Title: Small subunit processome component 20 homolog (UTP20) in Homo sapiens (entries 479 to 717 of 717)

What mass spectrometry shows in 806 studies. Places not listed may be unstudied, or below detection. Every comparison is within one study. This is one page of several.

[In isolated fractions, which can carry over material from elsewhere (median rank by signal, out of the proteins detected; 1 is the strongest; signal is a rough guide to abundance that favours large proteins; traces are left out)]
- fibroblasts, nucleus	rank 270 of 6600 (1 study)
- pancreatic cancer cell lines, nucleus	rank 190 of 2800 (1 study)
- metastatic melanoma tissue, extracellular vesicles	rank 330 of 6000 (1 study)
- HCT116 cells, nucleus	rank 270 of 3700 (2 studies, 270 to 280)
- SK-BR-3 cells, membranes	rank 230 of 2500 (1 study)
- HEK293 cells, chromatin	rank 360 of 4500 (1 study)
- PC-3 cells, membranes	rank 380 of 4600 (1 study)
- ARH-77 cells, cell surface	rank 290 of 2500 (1 study)
- KBM-7 cells, chromatin	rank 330 of 3200 (1 study)
- HEK293 cells, Sarkosyl-soluble fraction	rank 350 of 3300 (1 study)
- HEK293T cells, microsomes	rank 550 of 6400 (1 study)
- K562 cells, NP-40-soluble fraction	rank 560 of 5400 (1 study)
- RPMI 8226 cells, cell surface	rank 450 of 3400 (1 study)
- HCT116 cells, nucleoli	rank 240 of 970 (1 study)
- U2OS cells, microtubule-enriched residue	rank 500 of 2800 (1 study)
- naive pluripotent stem cells, chromatin	rank 750 of 5600 (1 study)
- RS4;11 cells, cell surface	rank 520 of 2600 (1 study)
- AMO-1 cells, cell surface	rank 520 of 2600 (1 study)
- HEK293T cells, REEP5-positive ER membrane vesicles	rank 620 of 3700 (1 study)
- L363 cells, cell surface	rank 580 of 3000 (1 study)
- U2OS cells, chromatin	rank 680 of 3600 (2 studies, 320 to 1100)
- EBV B lymphoblastoid cells, cell surface	rank 620 of 2700 (1 study)
- foreskin fibroblasts, nucleus	rank 810 of 4500 (1 study)
- T47D cells, mitochondria	rank 570 of 2100 (1 study)
- HAP1 cells, nucleus	rank 630 of 2400 (1 study)
- MDA-MB-231 cells, mitochondria	rank 600 of 2100 (1 study)
- SHEP21N cells, membranes	rank 950 of 3200 (1 study)
- Huh7 cells, cytoplasm	rank 1400 of 5700 (1 study)
- fibroblasts, organelles	rank 1500 of 6700 (1 study)
- fibroblasts, organelles (Homo sapiens with Murine respirovirus)	rank 1800 of 6700 (1 study)
- iPSC-derived cardiac fibroblast matrix, decellularized extracellular matrix	rank 1700 of 5700 (1 study)
- IMR-90 cells, insoluble fraction	rank 2100 of 7300 (1 study)

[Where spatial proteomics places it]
- nucleus	U2OS cells, NCI-H1568 cells, NCI-H1975 cells, NCI-H2009 cells, NCI-H727 cells, Flp-In 293 cells, iNeurons, CFBE41o- cells
- nucleus, including nucleolus	HCC827 cells, MCF7 cells, NCI-H322 cells, U251 cells

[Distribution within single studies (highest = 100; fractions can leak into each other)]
- pleura cancer cell lines 100, biliary tract cancer cell lines 92, upper aerodigestive tract cancer cell lines 74, liver cancer cell lines 72, down to autonomic ganglia cancer cell lines 36
- SK-BR-3 cells 100, HCC1569 cells 78, LCC2 cells 77, HCC1937 cells 68, down to HCC70 cells 47
- CAL-51 cells 100, HCC38 cells 80, SUM149PT cells 72, BT-20 cells 70, down to HCC1419 cells 56
- liver sinusoidal endothelial cells 100, hepatic stellate cells 46, Kupffer cells 32, hepatocytes 7
- induced pluripotent stem cells 100, embryoid bodies 82, foreskin fibroblasts 56
- RKO cells 100, induced pluripotent stem cells 95, HT-29 cells 56
- RS4;11 cells cell surface 100, EBV B lymphoblastoid cells cell surface 81, BV-173 cells cell surface 49, KOPN-8 cells cell surface 44, down to TOM-1 cells cell surface 26
- HL-60 cells 100, PLB-985 cells 87, ML-2 cells 82, KG-1 cells 81, down to MM1 cells 20
- RPMI-7951 cells 100, A375 cells 44, G-361 cells 43, SH-4 cells 36, down to SK-MEL-1 cells 17
- KYSE-270 cells 100, SU.86.86 cells 68, COR-L24 cells 20, TT cells 16
- 2102Ep cells 100, embryonic stem cells 60
- induced pluripotent stem cells 100, iPSC-derived endothelial cells 13, HUVEC 11
- fractions of trophectoderm stem cells: nanovesicles 100, whole 47
- HepG2 cells 100, HLF cells 86, HuH-1 cells 82, HLE cells 78, down to SNU-387 cells 29
- Jurkat cells 100, BLM cells 99, SK-MEL-147 cells 89, SK-MEL-2 cells 82, down to MCF7 cells 45
- MIA PaCa-2 cells 100, PANC-1 cells 73, AsPC-1 cells 64, HPAC cells 51, down to Panc 10.05 cells 26
- HepG2 cells 100, HLF cells 86, HuH-1 cells 83, PH5CM-LTb1 cells 78, down to SNU-387 cells 29
- ES-2 cells 100, JHOC-5 cells 77, A2780 cells 73, NIH:OVCAR-3 cells 62, down to KURAMOCHI cells 18
- fractions of neural stem cells: nucleus 100, whole 57, cytosol 41

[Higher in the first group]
- primary B cells isolated from human peripheral blood and cultured; EBV infection (2 days) vs uninfected: 1.6x (n=3)
- primary B cells isolated from human peripheral blood and cultured; EBV infection (4 days) vs uninfected: 1.8x (n=3)
- primary B cells isolated from human peripheral blood and cultured; EBV infection (7 days) vs uninfected: 1.6x (n=3)
- primary B cells isolated from human peripheral blood and cultured; EBV infection (14 days) vs uninfected: 1.4x (n=3)
- primary B cells isolated from human peripheral blood and cultured; EBV infection (28 days) vs uninfected: 1.3x (n=3)
- colon tissue from colorectal cancer patients; colorectal cancer tumor vs adjacent normal tissue: 2.7x (n=45)
- human cultured cells; cysteine vs untreated: 1.6x (n=3)
- human HEK293T cells; MLN4924 vs DMSO in complete medium: 1.6x (n=4)
- human induced pluripotent stem cells 201B7 vs human dermal fibroblasts HDF1388 in culture; iPSC 201B7 vs parental dermal fibroblasts: 3.8x (n=3)
- human induced pluripotent stem cells differentiated into keratinocytes in culture; passage 0 vs day 17 of differentiation: 1.6x (n=5)
- IL-2 expanded human MAIT cells isolated from blood and cultured; stimulation (anti-CD3/CD28, IL-12, IL-18, 18 h) vs IL-2 only: 1.6x (n=4)
- human PANC-1 pancreatic cancer cells; PRLX-93936 (500 nM, 10 h) vs DMSO: 1.7x (n=3)
- human induced pluripotent stem cell-derived retinal pigment epithelium monolayers; 12 h after enzymatic dissociation vs undissociated monolayer: 1.4x (n=3)
- human induced pluripotent stem cell-derived retinal pigment epithelium monolayers; 48 h after enzymatic dissociation vs undissociated monolayer: 1.5x (n=3)
- in vitro stimulated primary human T cells; chronic vs acute stimulation at day 6: 3x (n=3)
- human WaGa Merkel cell carcinoma cells; TA shRNA knockdown vs wild type (10 days): 1.9x (n=3)

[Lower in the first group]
- human 1BR3-hTERT immortalized fibroblasts; 6 Gy irradiation (48 h) vs untreated, in PBRM1 knockout cells: 1.4x (n=2)
- human 22Rv1 prostate cancer cells; PeS-9 (4 µM, 48 h) vs DMSO vehicle: 1.9x (n=3)
- human A549 cells; PR8 wild-type influenza A virus infection vs mock: 1.5x (n=6)
- human A549 cells; PR8 virus with NS1 F103/M106 infection vs mock: 1.9x (n=6)
- human A549-ACE2 cells; tubercidin vs DMSO, SARS-CoV infected: 1.5x (n=4)
- chromatin fraction of human BLaER1 cells; 24 h after induction vs uninduced, both DMSO vehicle: 1.9x (n=3)
- primary normal human bronchial epithelial cells (NHBE) grown in culture; SARS-CoV infection vs mock, both vehicle-treated: 1.7x (n=6)
- primary normal human bronchial epithelial cells (NHBE) grown in culture; SARS-CoV-2 infection vs mock, both vehicle-treated: 1.6x (n=6)
- human cerebral organoids derived from stem cells; day 25 vs day 0 of differentiation: 1.6x (n=4)
- human cerebral organoids derived from stem cells; day 43 vs day 0 of differentiation: 2.3x (n=4)
- human cerebral organoids derived from stem cells; day 70 vs day 0 of differentiation: 2.6x (n=4)
- human cerebral organoids derived from stem cells; day 120 vs day 0 of differentiation: 2.4x (n=4)
- differentiated epithelial cells of human colon organoids grown in vitro vs stem cells of human colon organoids grown in vitro; differentiated cells vs stem cells: 1.6x (n=3)
- 10-week cortical organoids differentiated from human induced pluripotent stem cells vs human induced pluripotent stem cells (UCLiOO017-A-1 line); cortical organoids (IDMA medium) vs undifferentiated iPSCs: 100x (n=3)
- 10-week cortical organoids differentiated from human induced pluripotent stem cells vs human induced pluripotent stem cells (UCLiOO017-A-1 line); cortical organoids (BrainPhys medium) vs undifferentiated iPSCs: 43x (n=3)
- cultured human cells; STM METTL3 inhibitor vs DMSO: 1.4x (n=4)
- human neural stem cells differentiated in culture for 14 days vs human neural stem cells in culture; 14 days of differentiation (PBS) vs undifferentiated: 2.1x (n=3)
- embryoid bodies differentiated from human H9 embryonic stem cells vs human H9 embryonic stem cells; embryoid body differentiation vs undifferentiated stem cells: 1.3x (n=3)
- embryoid bodies differentiated from human HS980 embryonic stem cells vs human HS980 embryonic stem cells; embryoid body differentiation vs undifferentiated stem cells: 1.5x (n=3)
- human gingival fibroblasts cultured in vitro; HSV-1 infection 36 h vs 0 h: 1.6x (n=3)
- human gingival fibroblasts cultured in vitro; HSV-1 infection 48 h vs 0 h: 1.6x (n=3)
- human gingival fibroblasts cultured in vitro; HSV-1 infection 72 h vs 0 h: 1.6x (n=3)
- human HAP1 cells; USP18 knockout vs wild type, both treated with IFN: 2x (n=3)
- human HCC827 lung adenocarcinoma cells; gefitinib-resistant HCC827/GR vs parental HCC827: 1.9x (n=3)
- human HCT116 colorectal cancer cells; CSC-enriched spheroids in serum-free 3D culture vs adherent parental cells in serum-containing medium: 3.5x (n=3)
- human HEK-293 cells with a doxycycline-inducible GFP-TDP-43 wild type transgene; doxycycline induction of GFP-TDP-43 wild type vs uninduced: 1.7x (n=4)
- human HEK293T cells; chronic heat stress 39 °C for 4 days vs 37 °C, wild type: 1.7x (n=3)
- human HEK293T cells; chronic heat stress 39 °C for 4 days vs 37 °C, Hsp90α knockout: 2.6x (n=3)
- human HEK293T cells; chronic heat stress 39 °C for 4 days vs 37 °C, Hsp90β knockout: 2.4x (n=3)
- human HL-60 clone 15 cells; sodium butyrate plus IL-5 (5 days) vs undifferentiated: 2.6x (n=4)
- human HT-1080 fibrosarcoma cells; miR-940 overexpression vs control pre-miR transfection: 2.5x (n=4)
- human Huh7.5 hepatoma cells transduced with lentivirus; Zika virus infection vs mock, in empty-vector control cells: 2.5x (n=4)
- human Huh7.5 hepatoma cells transduced with lentivirus; dengue virus 2 infection vs mock, in empty-vector control cells: 1.9x (n=5)
- human imBMEP-A immortalized bone marrow erythroid progenitor cells; day 7 vs day 0 of differentiation: 2.4x (n=8)
- proliferative early-passage human IMR90 lung fibroblasts; Inflachromene (5 days) vs untreated: 1.8x (n=3)
- proliferative early-passage human IMR90 lung fibroblasts; DMAG-17 (3 days) vs untreated: 1.8x (n=3)
- proliferative early-passage human IMR90 lung fibroblasts; serum starvation (0.01% FBS, 1 day) vs complete medium: 1.5x (n=3)
- induced hepatocytes differentiated from human iPSCs in culture vs human induced pluripotent stem cells; induced hepatocytes vs iPSCs, both control: 5.9x (n=5)
- human hiPSC-derived Ngn2-induced neurons vs human hiPSCs; Ngn2-induced neurons (18 days) vs hiPSCs: 5.1x (n=2)
- H9 human embryonic stem cells differentiating into induced neurons by NGN2 induction; day 1 vs day 0 of neuronal differentiation: 2.1x (n=2)
- H9 human embryonic stem cells differentiating into induced neurons by NGN2 induction; day 2 vs day 0 of neuronal differentiation: 3.4x (n=2)
- H9 human embryonic stem cells differentiating into induced neurons by NGN2 induction; day 4 vs day 0 of neuronal differentiation: 3x (n=2)
- H9 human embryonic stem cells differentiating into induced neurons by NGN2 induction; day 6 vs day 0 of neuronal differentiation: 3.9x (n=2); this study has 3 more such comparisons
- human iPSC-derived NGN2-induced glial-free excitatory neurons (igNeurons) differentiated from iPSCs; 9 days of differentiation vs undifferentiated iPSCs: 4.3x (n=3)
- human iPSC-derived cells carrying doxycycline-inducible NGN2, cultured feeder-free; day 7 of neuronal induction vs undifferentiated iPSCs: 2.8x (n=3)
- human iPSC-derived cells carrying doxycycline-inducible NGN2, cultured feeder-free; day 14 of neuronal induction vs undifferentiated iPSCs: 2.5x (n=3)
- human iPSC-derived cardiomyocytes; day 60 vs day 5 of maturation, wild type: 4.6x (n=3)
- human iPSC-derived endothelial cells vs human induced pluripotent stem cells; iPSC-derived endothelial cells (day 21) vs undifferentiated iPSCs: 6.8x (n=3)
- human induced pluripotent stem cells differentiated into keratinocytes in culture; day 17 of differentiation vs day 0: 4.2x (n=5)
- human KOLF2.1J iPSCs differentiated into neurons in culture; day 7 of neuronal differentiation vs undifferentiated iPSCs: 2.2x (n=5)
- human KOLF2.1J iPSCs differentiated into neurons in culture; day 10 of neuronal differentiation vs undifferentiated iPSCs: 3.4x (n=5)
- human KOLF2.1J iPSCs differentiated into neurons in culture; day 14 of neuronal differentiation vs undifferentiated iPSCs: 3.4x (n=5)
- human KOLF2.1J iPSCs differentiated into neurons in culture; day 21 of neuronal differentiation vs undifferentiated iPSCs: 3.4x (n=5)
- human KOLF2.1J iPSCs differentiated into neurons in culture; day 28 of neuronal differentiation vs undifferentiated iPSCs: 4.6x (n=5)
- human Ff-I01 iPSCs differentiated into hepatocyte-like cells in 2D culture; day 17 of differentiation vs day 0 iPSCs: 1.4x (n=2)
- human Ff-I01 iPSCs differentiated into hepatocyte-like cells in 2D culture; day 21 of differentiation vs day 0 iPSCs: 1.6x (n=3)
- human K029A melanoma cells; chronic BRAF-inhibitor resistant vs parental, both DMSO-treated: 1.3x (n=3)
- NP-40-soluble proteins of human K562 cells; heat shock (0 h recovery) vs mock shock: 1.8x (n=3)
- NP-40-soluble proteins of human K562 cells; heat shock (1 h recovery) vs mock shock: 1.8x (n=3)
- NP-40-soluble proteins of human K562 cells; heat shock (2 h recovery) vs mock shock: 2x (n=3)
- NP-40-soluble proteins of human K562 cells; heat shock (3 h recovery) vs mock shock: 1.8x (n=3)
- human LNCaP cells grown in charcoal-stripped serum medium; 10 nM R1881 vs ethanol vehicle: 2x (n=3)
- human LUHMES cells differentiated towards neurons in culture; day 15 of differentiation vs day 0, wild type: 7.8x (n=3)
- human MCF10A cells; TGF-β1 (10 days) vs untreated: 1.4x (n=2)
- human MCF7 breast cancer cells; STARD7 shRNA knockdown vs control shRNA: 2.7x (n=3)
- human MCF7 breast cancer cells; long-term estrogen-deprived (LTED) vs parental, both serum-starved and unstimulated: 2.3x (n=3)
- human MCF7 breast cancer cells; long-term estrogen-deprived (LTED) cells in their own estrogen-free medium vs parental cells in normal medium: 2.6x (n=3)
- human MCF7 breast cancer cells; tamoxifen-resistant (TAMR) cells with 4-hydroxytamoxifen vs parental cells in normal medium: 1.6x (n=3)
- human MCF7 breast cancer cells; long-term estrogen deprivation vs parental regular medium: 3.1x (n=3)
- human MDA-MB-231 triple-negative breast cancer cells; cisplatin-resistant vs cisplatin-sensitive: 2.2x (n=3)
- human MDA-MB-231 breast cancer cells; palbociclib (7 days) vs DMSO, in serum-containing medium: 3.3x (n=2)
- human MDA-MB-231 breast cancer cells; palbociclib (7 days) vs DMSO, serum-free medium for the last 24 h: 2.2x (n=3)
- human MDA-MB-231 triple-negative breast cancer cells; radioresistant vs parental (radiosensitive): 1.9x (n=3)
- human MO3.13 oligodendroglial cell line; PMA (96 h) vs untreated: 1.9x (n=3)
- human OV231 ovarian cancer cells; wheldone (1 µM, 24 h) vs DMSO: 1.6x (n=3)
- human PANC-1 pancreatic cancer cells; RMC-7977 (168 h) vs DMSO: 2.1x (n=3)
- human PaTu-8902 pancreatic cancer cells; 5 uM brequinar (24 h) vs DMSO: 2.3x (n=3)
- human PaTu-8902 pancreatic cancer cells; 500 nM brequinar (7 days) vs DMSO: 2.9x (n=3)
- human PaTu-8902 pancreatic cancer cells; 5 uM brequinar (7 days) vs DMSO: 4.2x (n=3)
- human PaTu-8988T pancreatic cancer cells; 5 uM brequinar (24 h) vs DMSO: 2.7x (n=3)
- human ReNcell neural stem cells differentiated into neurons; day 3 vs day 0 of neuronal induction, 2D culture: 1.6x (n=2)
- human ReNcell neural stem cells differentiated into neurons; day 8 vs day 0 of neuronal induction, 2D culture: 2.3x (n=2)
- human ReNcell neural stem cells differentiated into neurons; day 18 vs day 0 of neuronal induction, 2D culture: 2.1x (n=2)
- human ReNcell neural stem cells differentiated into neurons; day 3 vs day 0 of neuronal induction, 3D culture: 1.6x (n=2)
- human ReNcell neural stem cells differentiated into neurons; day 8 vs day 0 of neuronal induction, 3D culture: 1.3x (n=2)
- human RPE1 cells arrested in G1 with palbociclib; palbociclib 6 days vs 2 days: 1.3x (n=3)
- human RPE1 cells arrested in G1 with palbociclib; palbociclib alone (enlarged) vs palbociclib plus Torin1 for 6 days: 1.4x (n=3)
- DNA-cross-linked proteins purified (PxP) from human RPE1 cells; 6 h recovery vs no recovery after 1.75 mM formaldehyde, wild type: 2.5x (n=3)
- human SEM B-cell acute lymphoblastic leukemia cells carrying an auxin-inducible degron on CTCF; CTCF degradation by IAA (48 h) vs untreated: 1.3x (n=3)
- human SH-SY5Y neuroblastoma cells; differentiated vs undifferentiated, wild type: 1.7x (n=3)
- human pluripotent stem cells differentiating into cerebral organoids; 8 days vs 0 min of differentiation: 1.5x (n=4)
- human SW620 colorectal cancer cells; oxaliplatin vs untreated, both with scramble siRNA: 22x (n=3)
- human SW620 colorectal cancer cells; oxaliplatin vs untreated, both with OGT knockdown: 16x (n=3)
- PMA-differentiated human THP-1 macrophages vs human THP-1 cells; PMA-differentiated M0 macrophages vs undifferentiated THP-1 monocytes: 1.6x (n=3)
- human WI-38 fibroblast cells; aging vs control: 2.2x

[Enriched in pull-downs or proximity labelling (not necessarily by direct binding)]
- pull-downs from cultured human cells; RPS3 pull-down vs control pull-down, both with PR20 treatment: quantified only in RPS3 + PR20 (n=3)
- GFP pull-downs from chromatin-enriched fractions of human cells; GFP-ELOF1 pull-down vs GFP alone, untreated: quantified only in ELOF1 (n=4)
- GFP pull-downs from chromatin-enriched fractions of human cells; GFP-ELOF1 pull-down vs GFP alone, after UV: quantified only in ELOF1 UV (n=4)
- GFP pull-downs from chromatin-enriched fractions of human cells; mutant GFP-ELOF1 pull-down vs GFP alone, untreated: quantified only in ELOF1 mutant (n=4)
- GFP pull-downs from chromatin-enriched fractions of human cells; mutant GFP-ELOF1 pull-down vs GFP alone, after UV: quantified only in ELOF1 mutant UV (n=4)
- engineered vascular tissues (fibrin-based 3D hydrogels) from primary human aortic smooth muscle cells, deglycosylated; guanidine-extracted ECM-enriched fraction vs tissue lysis buffer soluble fraction: 6.1x (n=7)
- BioID proximity-labeling pull-downs from human Flp-In T-REx 293 cells; BirA-ADAR1 p110 vs BirA-GFP, untreated: quantified only in p110 untreated (n=3)
- BioID proximity-labeling pull-downs from human Flp-In T-REx 293 cells; BirA-ADAR1 p110 vs BirA-GFP, both interferon alpha 2a treated: quantified only in p110 IFN (n=3)
- BioID proximity-labeling pull-downs from human Flp-In T-REx 293 cells; BirA-ADAR1 p110 vs BirA-GFP, both poly(I:C) treated: quantified only in p110 poly(I:C) (n=3)
- anti-GFP pull-downs from human HCT116 cells; UTP4-GFP pull-down vs control: 7.1x (n=3)
- anti-HA pull-downs from human HEK293 cells; wild-type HA-N-MYC pull-down vs control pull-down: 2.1x (n=2)
- human HEK293T cells, nucleus proximity-labeling samples; BmTyr with Cu labeling vs untransfected: 6.3x (n=3)
- anti-GFP chromatin pull-downs from human HEK293T cells with doxycycline-induced GFP-tagged protein; ZBTB11-GFP pull-down vs GFP alone: quantified only in ZBTB11-GFP (n=2)
- anti-GFP chromatin pull-downs from human HEK293T cells with doxycycline-induced GFP-tagged protein; ZBTB7A-GFP pull-down vs GFP alone: quantified only in ZBTB7A-GFP (n=2)
- anti-GFP BiCAP pull-downs from human HEK293T cells co-expressing V1 and V2 constructs; FAM134B BiCAP pull-down vs control vector pull-down: 2.5x (n=3)
- streptavidin pull-downs from human 293T cells expressing TurboID; TurboID-FOXD1 pull-down vs TurboID alone: quantified only in FOXD1 bait (n=3)
- streptavidin pull-downs of miniTurbo proximity labelling in human KBM7 cells; BLK-miniTurbo pull-down vs GFP-miniTurbo, both DMSO: 2.1x (n=3)
- streptavidin pull-downs of biotinylated proteins from human RKO cells expressing TurboID-TRIM52 vs streptavidin pull-downs of biotinylated proteins from human RKO cells expressing TurboID-EGFP; TurboID-TRIM52 pull-down vs TurboID-EGFP pull-down, both with epoxomicin: 3.6x (n=3)
- anti-GFP nanobody pull-downs from nuclear extracts of human U2OS cells; YFP-PML pull-down vs wild-type control pull-down, both untreated: 2.7x (n=4)
- anti-GFP nanobody pull-downs from nuclear extracts of human U2OS cells; YFP-PML pull-down vs wild-type control pull-down, both treated with 1 uM arsenic for 2 h: 3x (n=4)

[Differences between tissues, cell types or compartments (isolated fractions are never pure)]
- Homo sapiens; embryonal carcinoma cells vs foreskin fibroblasts: quantified only in EC cells (n=3)
- Homo sapiens CD4+ T cells; nucleus vs cytosol, resting cells: 14x higher (n=3)
- Homo sapiens cultured cells; nucleus vs cytoplasm in mock-infected cells: 29x higher (n=4)
- Homo sapiens; cultured fibroblasts vs cultured keratinocytes: 2x lower (n=5)
- Homo sapiens; embryonic stem cells vs foreskin fibroblasts: quantified only in hESCs (n=3)
- laser-microdissected epithelial cells from human fallopian tube lesions and high-grade serous carcinoma; FOXJ1-positive vs FOXJ1-negative epithelium: 1.6x lower (n=25)
- Homo sapiens; fibroblasts vs iPSCs: 1.8x lower (n=3)
- Homo sapiens; foreskin fibroblasts vs H9 embryonic stem cells: 1.4x lower (n=3)
- Homo sapiens; foreskin fibroblasts vs HS980 embryonic stem cells: 1.5x lower (n=3)
- Homo sapiens foreskin fibroblasts; nuclear vs cytoplasmic fraction, mock-infected: 37x higher (n=3)
- Homo sapiens HEK293F cells; nuclear fraction vs cytoplasmic fraction: quantified only in nucleus input (n=4)
- human HEK293T cells expressing cleavable epitope-tagged REEP5; microsomes vs cell lysate: 1.8x higher (n=3)
- human HEK293T cells expressing cleavable epitope-tagged SEC61b; microsomes vs cell lysate: 1.5x higher (n=3)
- Homo sapiens; hepatic stellate cells vs hepatocytes: 6.9x higher (n=3)
- Homo sapiens; HT-29 cells vs iPSCs: 1.7x lower (n=3)
- Homo sapiens; Huh-7 Lunet hepatoma cells vs HEK293 cells: 4.6x lower (n=4)
- Homo sapiens; HUVECs vs iPSCs: 7.2x lower (n=3)
- Homo sapiens; hiPS cells vs HEK293 cells, both carrying inducible KRAB-dCas9: 1.9x higher (n=3)
- Homo sapiens; KURAMOCHI vs OVSAHO cells: 2.6x lower (n=6)
- Homo sapiens; KURAMOCHI vs NIHOVCAR3 cells: 3.1x lower (n=6)
- Homo sapiens; liver sinusoidal endothelial cells vs hepatocytes: 15x higher (n=3)
- human neural stem cells; nucleus vs whole cell input: 1.7x higher (n=4)
- human neural stem cells; nucleus vs cytosol: 2.4x higher (n=4)
- Homo sapiens; SCC-25 cells vs HSC-6 cells: 1.6x lower (n=3)

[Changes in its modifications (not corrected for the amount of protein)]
- K1319 acetylation (O75691): human HAP1 cells; HDAC3 knockout with catalytically inactive HDAC3 vs wild type: 1.4x higher (n=3)
- K1402 acetylation (O75691): human HAP1 cells; HDAC3 knockout with catalytically inactive HDAC3 vs wild type: 1.3x higher (n=3)
- K1525 acetylation (O75691): human HAP1 cells; HDAC3 knockout with catalytically inactive HDAC3 vs wild type: 1.6x higher (n=3)
- K1726 acetylation (O75691): human HAP1 cells; HDAC3 knockout with catalytically inactive HDAC3 vs wild type: 1.8x higher (n=3)
- K1855 acetylation (O75691): human HAP1 cells; HDAC3 knockout with catalytically inactive HDAC3 vs wild type: 1.5x higher (n=3)
- K1970 acetylation (O75691): human HAP1 cells; HDAC3 knockout with catalytically inactive HDAC3 vs wild type: 1.5x higher (n=3)
- K2071 acetylation (O75691): human HAP1 cells; HDAC3 knockout with catalytically inactive HDAC3 vs wild type: 1.4x higher (n=3)
- K2168 acetylation (O75691): human HAP1 cells; HDAC3 knockout with catalytically inactive HDAC3 vs wild type: 1.3x higher (n=3)
- K320 acetylation (O75691): human HAP1 cells; HDAC3 knockout with catalytically inactive HDAC3 vs wild type: 1.9x higher (n=3)
- K695 acetylation (O75691): human HAP1 cells; HDAC3 knockout with catalytically inactive HDAC3 vs wild type: 1.5x higher (n=3)
- S1734 phosphorylation (O75691): human OVCAR5 ovarian cancer cells; cisplatin for 24 h vs untreated, V5 control cells: quantified only in V5 cisplatin 24h (n=4)
- S1734 phosphorylation (O75691): human OVCAR5 ovarian cancer cells; cisplatin for 24 h vs untreated, V5-CT45 cells: quantified only in CT45 cisplatin 24h (n=4)
- S2601 phosphorylation (O75691): human 59M ovarian cancer cells; CT45 siRNA vs control siRNA, untreated: 1.9x lower (n=4)
- S2601 phosphorylation (O75691): human foreskin fibroblast HFF-1 cells; monkeypox virus infection (24 h) vs mock: 1.9x higher (n=5)
- S2601 phosphorylation (O75691): human skin-derived mast cells cultured from skin; SCF (8 min) vs untreated: quantified only in SCF 8 min (n=3)
- S2601 phosphorylation (O75691): human skin-derived mast cells cultured from foreskin tissue; SCF (8 min) vs untreated: quantified only in SCF 8 min (n=3)
- S2601 phosphorylation (O75691): human pluripotent stem cells differentiating into cerebral organoids; 4 days vs 0 min of differentiation: 1.3x lower (n=4)
- S2601 phosphorylation (O75691): human pluripotent stem cells differentiating into cerebral organoids; 8 days vs 0 min of differentiation: 1.5x lower (n=4)
- S788 phosphorylation (O75691): human NCI-H358 lung cancer cells; MRTX1257 (72 h) vs DMSO: 1.5x lower (n=4)
- S788 phosphorylation (O75691): human retinal pigment epithelial cells; USP7 inhibitor (2 h) vs untreated: 1.3x lower (n=3)
- S788 phosphorylation (O75691): human retinal pigment epithelial cells; USP7 inhibitor (4 h) vs untreated: 1.4x lower (n=2)
- S788 phosphorylation (O75691): human pluripotent stem cells differentiating into cerebral organoids; 8 days vs 0 min of differentiation: 1.4x lower (n=4)
- T1741 phosphorylation (O75691): FACS-sorted erythroid cells from in vitro differentiation of human CD34+ hematopoietic stem and progenitor cells; orthochromatic stage vs polychromatophilic stage: 2.5x lower (n=4)
- T1741 phosphorylation (O75691): human foreskin fibroblast HFF-1 cells; monkeypox virus infection (24 h) vs mock: 1.8x higher (n=5)
- T1741 phosphorylation (O75691): human Jurkat T cells; activation for 15 min vs unstimulated: 1.5x higher (n=3)
- T1741 phosphorylation (O75691): differentiated human SGBS adipocytes at day 12 vs human SGBS preadipocytes; differentiated adipocytes (solvent) vs preadipocytes: 3.2x higher (n=4)
- T1741 phosphorylation (O75691): human U251 glioblastoma cells; 10 µM ALGERNON (72 h) vs untreated: 1.7x lower (n=4)
- T2064 phosphorylation (O75691): human RPE-1 retinal pigment epithelial cells; DYRK1A(WT)-SFB overexpression vs parental: 3.4x lower (n=4)
- T2064 phosphorylation (O75691): human RPE-1 retinal pigment epithelial cells; kinase-dead DYRK1A(K188R)-SFB vs wild-type DYRK1A-SFB overexpression: 3.4x higher (n=4)
- T2064 phosphorylation (O75691): human SW-480 colorectal adenocarcinoma cells; LB-100 (4 µM, 12 h) vs untreated: 1.6x higher (n=4)
- T2078 phosphorylation (O75691): washed blood platelets from healthy adult volunteers; CRP-XL (10 µg/ml, 5 min) vs resting: 1.5x lower (n=5)